Title: Serum polar metabolites in fed mice with induced LIF expression versus fed controls (HILIC negative mode)

Fed TgLC mice, which express leukemia inhibitory factor (LIF) after tamoxifen injection, were compared with fed tamoxifen-treated TgL controls. LIF is an IL-6-family cytokine that activates STAT3 signalling and is associated with cachexia. Serum polar metabolites were measured by HILIC LC-MS in negative mode.

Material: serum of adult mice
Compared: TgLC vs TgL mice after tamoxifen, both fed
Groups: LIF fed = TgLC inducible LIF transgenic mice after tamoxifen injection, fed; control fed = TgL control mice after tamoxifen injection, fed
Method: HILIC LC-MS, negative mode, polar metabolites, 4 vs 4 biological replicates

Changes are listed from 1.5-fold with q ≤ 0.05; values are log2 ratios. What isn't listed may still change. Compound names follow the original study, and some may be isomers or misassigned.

Of 102 compounds compared, 11 were higher and 18 lower in “LIF fed” than in “control fed”.

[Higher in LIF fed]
Ribose phosphate: +3.0, 4/4 agree; Cytidine: +2.5, 4/4 agree; Phenylacetylglycine: +2.4, 4/4 agree; Inositol: +1.6, 4/4 agree; Pantothenic acid: +1.4, 4/4 agree; Taurine: +1.2, 4/4 agree; Uridine: +1.2, 4/4 agree; Phenyllactic acid: +0.9, 4/4 agree; Uric acid: +0.9, 4/4 agree; Indolelactic acid: +0.8, 4/4 agree; Urocanic acid: +0.7, 4/4 agree.

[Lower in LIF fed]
Hypotaurine: -2.5, 4/4 agree; Methylphenyllactic acid: -2.2, 4/4 agree; 2-Oxoglutaric acid: -1.8, 4/4 agree; Methionine sulfoxide: -1.7, 4/4 agree; Hydroxyphenylpyruvic acid: -1.4, 4/4 agree; N-Acetylglutamic acid: -1.2, 4/4 agree; Malic acid: -1.1, 4/4 agree; Dimethylglycine: -1.0, 4/4 agree; Tyrosine: -1.0, 4/4 agree; Phenylpyruvic acid: -0.9, 4/4 agree; Proline: -0.9, 4/4 agree; Glutathione: -0.9, 4/4 agree; Asparagine: -0.9, 4/4 agree; 2-Hydroxyglutaric acid: -0.8, 4/4 agree; Threonine: -0.8, 4/4 agree; Serine: -0.7, 4/4 agree; Glycine: -0.6, 4/4 agree; Hydroxyproline: -0.6, 4/4 agree.

Cytidine, phenylacetylglycine, uridine and taurine rise while hypotaurine and methionine sulfoxide fall; the same shifts occur when control mice are fasted. Part of this difference may therefore reflect reduced feeding or a fasting-like state in LIF-expressing mice rather than a direct effect of the cytokine. Tyrosine, hydroxyphenylpyruvic acid and phenylpyruvic acid are all lower, pointing to altered aromatic amino acid handling.